aars1 (Alanine--tRNA ligase) in Danio rerio [Q1LVL2]

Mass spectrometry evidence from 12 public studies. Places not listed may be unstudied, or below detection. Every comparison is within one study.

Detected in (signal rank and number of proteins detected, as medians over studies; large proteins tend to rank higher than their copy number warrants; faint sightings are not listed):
- sperm: #140 of 4700 (1 study)
- PAC2 cells: #240 of 6400 (1 study)
- embryo: #300 of 1500 (3 studies, 71 to 340)
- liver: #420 of 3000 (2 studies, 400 to 440)
- testis: #260 of 1100 (1 study)
- eye: #520 of 2700 (1 study)
- gut: #240 of 480 (1 study)
- tectum and habenula: #440 of 720 (1 study)
- larval trunk: #1400 of 6800 (1 study)
- heart: #810 of 1200 (1 study)